par-6 (Partitioning defective protein 6) in Caenorhabditis elegans [Q9NAN2]

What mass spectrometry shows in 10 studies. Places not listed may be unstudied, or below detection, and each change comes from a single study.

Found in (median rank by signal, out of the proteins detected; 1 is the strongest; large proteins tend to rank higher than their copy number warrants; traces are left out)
- young adult | #1800 of 4900 (1 study)
- whole body | #2900 of 5300 (4 studies, 1500 to 3600)
- whole organism | #3000 of 5100 (3 studies, 2000 to 3400)
- L4 larva | #3400 of 6000 (1 study)

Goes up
- whole adult C. elegans worms; day 5 vs day 1 of adulthood, wild type: 1.6x (n=4)

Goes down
- soluble fraction of lysate from non-synchronized hsp-17 deletion Caenorhabditis elegans heated at 37 °C; added Sip1 vs no added chaperone: 1.7x (n=4)